**Daphnia magna Peptidylprolyl isomerase (APZ42_026921)**

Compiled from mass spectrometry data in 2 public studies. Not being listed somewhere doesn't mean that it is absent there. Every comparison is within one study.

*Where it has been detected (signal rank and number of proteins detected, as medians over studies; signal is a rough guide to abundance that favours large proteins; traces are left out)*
  gut | rank 1200 of 5000 (1 study)
  whole body | rank 1300 of 4400 (1 study)
  whole organism | rank 1200 of 2300 (1 study)